# Bos taurus GBE1 1,4-alpha-glucan-branching enzyme

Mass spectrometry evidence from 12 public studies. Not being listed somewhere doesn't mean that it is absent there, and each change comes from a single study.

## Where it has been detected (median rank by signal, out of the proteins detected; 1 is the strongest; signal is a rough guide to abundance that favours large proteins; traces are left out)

* submandibular gland — rank 450 of 3100 (1 study)
* anterior pituitary — rank 550 of 3800 (1 study)
* kidney — rank 670 of 5200 (1 study)
* arcuate nucleus — rank 760 of 4300 (1 study)
* milk somatic cells — rank 550 of 1500 (1 study)
* vitreous humor — rank 520 of 1200 (1 study)
* granulosa cells — rank 1100 of 4100 (1 study)
* myoblasts — rank 1400 of 4800 (1 study)
* peripheral blood lymphocytes — rank 890 of 1900 (1 study)
* testis — rank 1400 of 4400 (1 study)
* rumen epithelium — rank 1300 of 3000 (1 study)
* cumulus cells — rank 1300 of 2100 (1 study)